**Proteins co-precipitating with RNA polymerase II in crosslinked human breast cancer cells after BET degradation by dBET6**

Human breast cancer cells were treated with dBET6, a PROTAC that recruits the E3 ligase cereblon to BET bromodomain proteins (BRD2, BRD3 and BRD4) and degrades them, or with DMSO as a control. Before lysis, the cells were crosslinked with DTME, a cleavable thiol-reactive crosslinker that preserves transient contacts, and RNA polymerase II was immunoprecipitated. BRD4 helps release paused Pol II into productive elongation by recruiting P-TEFb (CDK9), so the comparison asks which partners leave the post-initiation Pol II complex when BET proteins are lost.

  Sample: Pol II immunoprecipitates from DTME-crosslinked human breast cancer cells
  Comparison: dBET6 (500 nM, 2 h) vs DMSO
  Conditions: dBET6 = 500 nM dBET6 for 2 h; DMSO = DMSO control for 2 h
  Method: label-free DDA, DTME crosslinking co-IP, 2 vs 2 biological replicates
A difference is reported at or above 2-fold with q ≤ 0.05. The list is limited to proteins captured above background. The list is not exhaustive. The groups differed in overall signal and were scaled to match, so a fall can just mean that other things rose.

Of 491 proteins compared, none was higher and 8 lower in “dBET6” than in “DMSO”.

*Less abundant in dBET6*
  SCAF11, Protein SCAF11 [F8VXG7]  15×, 2/2 agree
  PAF1, RNA polymerase II-associated factor 1 homolog [Q8N7H5]  9.5×, 2/2 agree
  SUPT6H, Transcription elongation factor SPT6 [Q7KZ85]  8.5×, 2/2 agree
  SNRPD3, Small nuclear ribonucleoprotein Sm D3 [P62318]  6.6×, 2/2 agree
  SUPT5H, Transcription elongation factor SPT5 [O00267]  5.9×, 2/2 agree
  RPRD1A, Regulation of nuclear pre-mRNA domain-containing protein 1A [A0A0C4DGQ6]  4.7×, 2/2 agree
  RPRD1B, Regulation of nuclear pre-mRNA domain-containing protein 1B [Q9NQG5]  4.5×, 2/2 agree
  POLR2D, DNA-directed RNA polymerase II subunit RPB4 [O15514]  2.8×, 2/2 agree

Among the proteins that fall away are elongation factors (SPT5, SPT6 and the PAF1 complex subunit PAF1) and factors that bind the Pol II C-terminal domain (SCAF11, RPRD1A, RPRD1B); the Pol II subunit RPB4 (POLR2D) and the spliceosomal Sm protein SNRPD3 also fall. This fits a failure of Pol II to assemble into its elongation-competent form once BET proteins are degraded. These are amounts in a pull-down, not in whole cells, so a drop means less association with Pol II, not less of the protein in the cell.